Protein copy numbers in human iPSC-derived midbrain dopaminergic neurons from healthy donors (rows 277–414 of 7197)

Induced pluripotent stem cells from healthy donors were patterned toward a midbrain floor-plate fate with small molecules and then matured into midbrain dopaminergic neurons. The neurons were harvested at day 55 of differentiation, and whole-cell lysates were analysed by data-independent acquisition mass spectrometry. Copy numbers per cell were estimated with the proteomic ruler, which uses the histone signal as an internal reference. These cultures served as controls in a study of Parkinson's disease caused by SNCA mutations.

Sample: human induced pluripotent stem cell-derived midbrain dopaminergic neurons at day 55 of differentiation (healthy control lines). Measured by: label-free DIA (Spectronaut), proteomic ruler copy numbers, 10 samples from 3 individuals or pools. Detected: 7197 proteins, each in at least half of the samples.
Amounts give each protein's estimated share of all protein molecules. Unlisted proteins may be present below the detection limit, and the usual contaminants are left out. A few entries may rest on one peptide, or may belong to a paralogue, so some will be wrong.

{"rank": 277, "gene_name": "HNRNPM", "description": "Heterogeneous nuclear ribonucleoprotein M", "share (ppm)": 460}
{"rank": 278, "gene_name": "DDT", "description": "D-dopachrome decarboxylase", "share (ppm)": 450}
{"rank": 279, "gene_name": "NCL", "description": "Nucleolin", "share (ppm)": 450}
{"rank": 280, "gene_name": "PCMT1", "description": "Protein-L-isoaspartate(D-aspartate) O-methyltransferase", "share (ppm)": 450}
{"rank": 281, "gene_name": "EIF5A", "description": "Eukaryotic translation initiation factor 5A-1", "share (ppm)": 450}
{"rank": 282, "gene_name": "RPS27L", "description": "Ribosomal protein eS27-like", "share (ppm)": 450}
{"rank": 283, "gene_name": "RPS5", "description": "Small ribosomal subunit protein uS7", "share (ppm)": 440}
{"rank": 284, "gene_name": "ERH", "description": "Enhancer of rudimentary homolog", "share (ppm)": 440}
{"rank": 285, "gene_name": "CANX", "description": "Calnexin", "share (ppm)": 440}
{"rank": 286, "gene_name": "HMGA2", "description": "High mobility group protein HMGI-C", "share (ppm)": 440}
{"rank": 287, "gene_name": "HNRNPH1", "description": "Heterogeneous nuclear ribonucleoprotein H", "share (ppm)": 440}
{"rank": 288, "gene_name": "RPL29", "description": "Large ribosomal subunit protein eL29", "share (ppm)": 440}
{"rank": 289, "gene_name": "CARHSP1", "description": "Calcium-regulated heat-stable protein 1", "share (ppm)": 440}
{"rank": 290, "gene_name": "SEC61B", "description": "Protein transport protein Sec61 subunit beta", "share (ppm)": 440}
{"rank": 291, "gene_name": "HSPA1A/HSPA1B", "description": "Heat shock 70 kDa protein 1A", "share (ppm)": 440}
{"rank": 292, "gene_name": "RPL37A", "description": "Large ribosomal subunit protein eL43", "share (ppm)": 430}
{"rank": 293, "gene_name": "ACOT7", "description": "Cytosolic acyl coenzyme A thioester hydrolase", "share (ppm)": 430}
{"rank": 294, "gene_name": "RPL30", "description": "Large ribosomal subunit protein eL30", "share (ppm)": 430}
{"rank": 295, "gene_name": "LSM6", "description": "U6 snRNA-associated Sm-like protein LSm6", "share (ppm)": 430}
{"rank": 296, "gene_name": "COX4I1", "description": "Cytochrome c oxidase subunit 4 isoform 1, mitochondrial", "share (ppm)": 430}
{"rank": 297, "gene_name": "ARHGDIA", "description": "Rho GDP-dissociation inhibitor 1", "share (ppm)": 430}
{"rank": 298, "gene_name": "SRSF7", "description": "Serine/arginine-rich splicing factor 7", "share (ppm)": 430}
{"rank": 299, "gene_name": "PFN2", "description": "Profilin-2", "share (ppm)": 430}
{"rank": 300, "gene_name": "H1-3", "description": "Histone H1.3", "share (ppm)": 430}
{"rank": 301, "gene_name": "SSC5D", "description": "Soluble scavenger receptor cysteine-rich domain-containing protein SSC5D", "share (ppm)": 430}
{"rank": 302, "gene_name": "CCT2", "description": "T-complex protein 1 subunit beta", "share (ppm)": 420}
{"rank": 303, "gene_name": "ATP5MK", "description": "ATP synthase F(0) complex subunit k, mitochondrial", "share (ppm)": 420}
{"rank": 304, "gene_name": "HSPA5", "description": "Endoplasmic reticulum chaperone BiP", "share (ppm)": 420}
{"rank": 305, "gene_name": "GAP43", "description": "Neuromodulin", "share (ppm)": 420}
{"rank": 306, "gene_name": "SELENOH", "description": "Selenoprotein H", "share (ppm)": 420}
{"rank": 307, "gene_name": "MAPT", "description": "Microtubule-associated protein tau", "share (ppm)": 420}
{"rank": 308, "gene_name": "ARPC5", "description": "Actin-related protein 2/3 complex subunit 5", "share (ppm)": 420}
{"rank": 309, "gene_name": "TPM1", "description": "Tropomyosin alpha-1 chain", "share (ppm)": 410}
{"rank": 310, "gene_name": "RPL7", "description": "Large ribosomal subunit protein uL30", "share (ppm)": 410}
{"rank": 311, "gene_name": "RPL10", "description": "Large ribosomal subunit protein uL16", "share (ppm)": 410}
{"rank": 312, "gene_name": "CCT4", "description": "T-complex protein 1 subunit delta", "share (ppm)": 410}
{"rank": 313, "gene_name": "NDUFA4", "description": "Cytochrome c oxidase subunit NDUFA4", "share (ppm)": 410}
{"rank": 314, "gene_name": "NONO", "description": "Non-POU domain-containing octamer-binding protein", "share (ppm)": 410}
{"rank": 315, "gene_name": "CISD2", "description": "CDGSH iron-sulfur domain-containing protein 2", "share (ppm)": 410}
{"rank": 316, "gene_name": "ARL8B", "description": "ADP-ribosylation factor-like protein 8B", "share (ppm)": 400}
{"rank": 317, "gene_name": "CDC42", "description": "Cell division control protein 42 homolog", "share (ppm)": 400}
{"rank": 318, "gene_name": "SOD2", "description": "Superoxide dismutase [Mn], mitochondrial", "share (ppm)": 400}
{"rank": 319, "gene_name": "STIP1", "description": "Stress-induced-phosphoprotein 1", "share (ppm)": 400}
{"rank": 320, "gene_name": "DDAH1", "description": "N(G),N(G)-dimethylarginine dimethylaminohydrolase 1", "share (ppm)": 400}
{"rank": 321, "gene_name": "COX6B1", "description": "Cytochrome c oxidase subunit 6B1", "share (ppm)": 400}
{"rank": 322, "gene_name": "ETFB", "description": "Electron transfer flavoprotein subunit beta", "share (ppm)": 390}
{"rank": 323, "gene_name": "PGLS", "description": "6-phosphogluconolactonase", "share (ppm)": 390}
{"rank": 324, "gene_name": "RAB2A", "description": "Ras-related protein Rab-2A", "share (ppm)": 390}
{"rank": 325, "gene_name": "PSMB5", "description": "Proteasome subunit beta type-5", "share (ppm)": 390}
{"rank": 326, "gene_name": "TALDO1", "description": "Transaldolase", "share (ppm)": 390}
{"rank": 327, "gene_name": "SNRPGP15/SNRPG", "description": "Putative small nuclear ribonucleoprotein G-like protein 15", "share (ppm)": 390}
{"rank": 328, "gene_name": "GLOD4", "description": "Glyoxalase domain-containing protein 4", "share (ppm)": 390}
{"rank": 329, "gene_name": "LSM7", "description": "U6 snRNA-associated Sm-like protein LSm7", "share (ppm)": 390}
{"rank": 330, "gene_name": "ATP5MJ", "description": "ATP synthase F(0) complex subunit j, mitochondrial", "share (ppm)": 380}
{"rank": 331, "gene_name": "FKBP2", "description": "Peptidyl-prolyl cis-trans isomerase FKBP2", "share (ppm)": 380}
{"rank": 332, "gene_name": "LASP1", "description": "LIM and SH3 domain protein 1", "share (ppm)": 380}
{"rank": 333, "gene_name": "ST13", "description": "Hsc70-interacting protein", "share (ppm)": 380}
{"rank": 334, "gene_name": "EEF1G", "description": "Elongation factor 1-gamma", "share (ppm)": 380}
{"rank": 335, "gene_name": "CKAP4", "description": "Cytoskeleton-associated protein 4", "share (ppm)": 380}
{"rank": 336, "gene_name": "IQCE", "description": "IQ domain-containing protein E", "share (ppm)": 380}
{"rank": 337, "gene_name": "RPS17", "description": "Small ribosomal subunit protein eS17", "share (ppm)": 380}
{"rank": 338, "gene_name": "CYB5R3", "description": "NADH-cytochrome b5 reductase 3", "share (ppm)": 380}
{"rank": 339, "gene_name": "RBMX", "description": "RNA-binding motif protein, X chromosome", "share (ppm)": 380}
{"rank": 340, "gene_name": "NRAS", "description": "GTPase NRas", "share (ppm)": 380}
{"rank": 341, "gene_name": "RPL4", "description": "Large ribosomal subunit protein uL4", "share (ppm)": 380}
{"rank": 342, "gene_name": "LSM8", "description": "U6 snRNA-associated Sm-like protein LSm8", "share (ppm)": 380}
{"rank": 343, "gene_name": "RPS7", "description": "Small ribosomal subunit protein eS7", "share (ppm)": 370}
{"rank": 344, "gene_name": "MT-CO2", "description": "Cytochrome c oxidase subunit 2", "share (ppm)": 370}
{"rank": 345, "gene_name": "PCBP1", "description": "Poly(rC)-binding protein 1", "share (ppm)": 370}
{"rank": 346, "gene_name": "UBE2I", "description": "SUMO-conjugating enzyme UBC9", "share (ppm)": 370}
{"rank": 347, "gene_name": "RPL3", "description": "Large ribosomal subunit protein uL3", "share (ppm)": 370}
{"rank": 348, "gene_name": "GPX1", "description": "Glutathione peroxidase 1", "share (ppm)": 370}
{"rank": 349, "gene_name": "RPL19", "description": "Large ribosomal subunit protein eL19", "share (ppm)": 370}
{"rank": 350, "gene_name": "ELAVL4", "description": "ELAV-like protein 4", "share (ppm)": 370}
{"rank": 351, "gene_name": "MT-ATP8", "description": "ATP synthase F(0) complex subunit 8", "share (ppm)": 370}
{"rank": 352, "gene_name": "VAMP3", "description": "Vesicle-associated membrane protein 3", "share (ppm)": 360}
{"rank": 353, "gene_name": "VCP", "description": "Transitional endoplasmic reticulum ATPase", "share (ppm)": 360}
{"rank": 354, "gene_name": "PRKX", "description": "cAMP-dependent protein kinase catalytic subunit PRKX", "share (ppm)": 360}
{"rank": 355, "gene_name": "RALY", "description": "RNA-binding protein Raly", "share (ppm)": 360}
{"rank": 356, "gene_name": "RAB18", "description": "Ras-related protein Rab-18", "share (ppm)": 350}
{"rank": 357, "gene_name": "ELAVL1", "description": "ELAV-like protein 1", "share (ppm)": 350}
{"rank": 358, "gene_name": "HNRNPL", "description": "Heterogeneous nuclear ribonucleoprotein L", "share (ppm)": 350}
{"rank": 359, "gene_name": "GOT2", "description": "Aspartate aminotransferase, mitochondrial", "share (ppm)": 350}
{"rank": 360, "gene_name": "PDAP1", "description": "28 kDa heat- and acid-stable phosphoprotein", "share (ppm)": 350}
{"rank": 361, "gene_name": "CTSB", "description": "Cathepsin B", "share (ppm)": 350}
{"rank": 362, "gene_name": "CACYBP", "description": "Calcyclin-binding protein", "share (ppm)": 350}
{"rank": 363, "gene_name": "PSMB2", "description": "Proteasome subunit beta type-2", "share (ppm)": 350}
{"rank": 364, "gene_name": "DPYSL4", "description": "Dihydropyrimidinase-related protein 4", "share (ppm)": 350}
{"rank": 365, "gene_name": "SAR1A", "description": "Small COPII coat GTPase SAR1A", "share (ppm)": 350}
{"rank": 366, "gene_name": "ABCB6", "description": "ATP-binding cassette sub-family B member 6", "share (ppm)": 340}
{"rank": 367, "gene_name": "ANXA6", "description": "Annexin A6", "share (ppm)": 340}
{"rank": 368, "gene_name": "APRT", "description": "Adenine phosphoribosyltransferase", "share (ppm)": 340}
{"rank": 369, "gene_name": "UBA1", "description": "Ubiquitin-like modifier-activating enzyme 1", "share (ppm)": 340}
{"rank": 370, "gene_name": "NAP1L4", "description": "Nucleosome assembly protein 1-like 4", "share (ppm)": 340}
{"rank": 371, "gene_name": "CCT6A", "description": "T-complex protein 1 subunit zeta", "share (ppm)": 340}
{"rank": 372, "gene_name": "GPI", "description": "Glucose-6-phosphate isomerase", "share (ppm)": 340}
{"rank": 373, "gene_name": "UQCRQ", "description": "Cytochrome b-c1 complex subunit 8", "share (ppm)": 330}
{"rank": 374, "gene_name": "NCAM1", "description": "Neural cell adhesion molecule 1", "share (ppm)": 330}
{"rank": 375, "gene_name": "CCT8", "description": "T-complex protein 1 subunit theta", "share (ppm)": 330}
{"rank": 376, "gene_name": "TPPP3", "description": "Tubulin polymerization-promoting protein family member 3", "share (ppm)": 330}
{"rank": 377, "gene_name": "ACOT13", "description": "Acyl-coenzyme A thioesterase 13", "share (ppm)": 330}
{"rank": 378, "gene_name": "PSMA2", "description": "Proteasome subunit alpha type-2", "share (ppm)": 330}
{"rank": 379, "gene_name": "GRB2", "description": "Growth factor receptor-bound protein 2", "share (ppm)": 330}
{"rank": 380, "gene_name": "U2AF1", "description": "Splicing factor U2AF 35 kDa subunit", "share (ppm)": 330}
{"rank": 381, "gene_name": "PRDX3", "description": "Thioredoxin-dependent peroxide reductase, mitochondrial", "share (ppm)": 330}
{"rank": 382, "gene_name": "BOLA2", "description": "BolA-like protein 2", "share (ppm)": 330}
{"rank": 383, "gene_name": "DYNLRB1", "description": "Dynein light chain roadblock-type 1", "share (ppm)": 330}
{"rank": 384, "gene_name": "GSTM2", "description": "Glutathione S-transferase Mu 2", "share (ppm)": 330}
{"rank": 385, "gene_name": "HDGF", "description": "Hepatoma-derived growth factor", "share (ppm)": 320}
{"rank": 386, "gene_name": "PA2G4", "description": "Proliferation-associated protein 2G4", "share (ppm)": 320}
{"rank": 387, "gene_name": "SSBP1", "description": "Single-stranded DNA-binding protein, mitochondrial", "share (ppm)": 320}
{"rank": 388, "gene_name": "SRP14", "description": "Signal recognition particle 14 kDa protein", "share (ppm)": 320}
{"rank": 389, "gene_name": "DCTN2", "description": "Dynactin subunit 2", "share (ppm)": 320}
{"rank": 390, "gene_name": "PSMA5", "description": "Proteasome subunit alpha type-5", "share (ppm)": 320}
{"rank": 391, "gene_name": "SNRPD1", "description": "Small nuclear ribonucleoprotein Sm D1", "share (ppm)": 320}
{"rank": 392, "gene_name": "MAPK15", "description": "Mitogen-activated protein kinase 15", "share (ppm)": 320}
{"rank": 393, "gene_name": "ARL6IP5", "description": "PRA1 family protein 3", "share (ppm)": 310}
{"rank": 394, "gene_name": "RPS11", "description": "Small ribosomal subunit protein uS17", "share (ppm)": 310}
{"rank": 395, "gene_name": "TUBB8", "description": "Tubulin beta-8 chain", "share (ppm)": 310}
{"rank": 396, "gene_name": "RPS10", "description": "Small ribosomal subunit protein eS10", "share (ppm)": 310}
{"rank": 397, "gene_name": "ABAT", "description": "4-aminobutyrate aminotransferase, mitochondrial", "share (ppm)": 310}
{"rank": 398, "gene_name": "VAPA", "description": "Vesicle-associated membrane protein-associated protein A", "share (ppm)": 310}
{"rank": 399, "gene_name": "CBX5", "description": "Chromobox protein homolog 5", "share (ppm)": 310}
{"rank": 400, "gene_name": "TPM4", "description": "Tropomyosin alpha-4 chain", "share (ppm)": 310}
{"rank": 401, "gene_name": "FKBP3", "description": "Peptidyl-prolyl cis-trans isomerase FKBP3", "share (ppm)": 310}
{"rank": 402, "gene_name": "ALCAM", "description": "CD166 antigen", "share (ppm)": 310}
{"rank": 403, "gene_name": "PCBP2", "description": "Poly(rC)-binding protein 2", "share (ppm)": 310}
{"rank": 404, "gene_name": "GPM6A", "description": "Neuronal membrane glycoprotein M6-a", "share (ppm)": 310}
{"rank": 405, "gene_name": "AKR1A1", "description": "Aldo-keto reductase family 1 member A1", "share (ppm)": 310}
{"rank": 406, "gene_name": "SAP18", "description": "Histone deacetylase complex subunit SAP18", "share (ppm)": 310}
{"rank": 407, "gene_name": "RUVBL2", "description": "RuvB-like 2", "share (ppm)": 310}
{"rank": 408, "gene_name": "PSAP", "description": "Prosaposin", "share (ppm)": 310}
{"rank": 409, "gene_name": "GSTM3", "description": "Glutathione S-transferase Mu 3", "share (ppm)": 310}
{"rank": 410, "gene_name": "CCT5", "description": "T-complex protein 1 subunit epsilon", "share (ppm)": 310}
{"rank": 411, "gene_name": "SRSF9", "description": "Serine/arginine-rich splicing factor 9", "share (ppm)": 310}
{"rank": 412, "gene_name": "BTF3L4", "description": "Transcription factor BTF3 homolog 4", "share (ppm)": 300}
{"rank": 413, "gene_name": "RANBP1", "description": "Ran-specific GTPase-activating protein", "share (ppm)": 300}
{"rank": 414, "gene_name": "NUDT11", "description": "Diphosphoinositol polyphosphate phosphohydrolase 3-beta", "share (ppm)": 300}